**Phosphatidylserine synthase (PTDSS1) in Sus scrofa**

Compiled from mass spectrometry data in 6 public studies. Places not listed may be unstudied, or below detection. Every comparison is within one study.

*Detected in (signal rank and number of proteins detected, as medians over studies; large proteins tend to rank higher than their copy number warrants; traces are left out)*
right ventricle; rank 2100 of 5000 (1 study)
left ventricle; rank 2300 of 5000 (1 study)
lung; rank 3100 of 6100 (1 study)
pancreas; rank 3400 of 6500 (2 studies, 2300 to 4500)
left atrium; rank 3400 of 5200 (1 study)
right atrium; rank 3600 of 5200 (1 study)
pituitary gland; rank 4000 of 6400 (1 study)
anterior pituitary cells; rank 4300 of 6400 (1 study)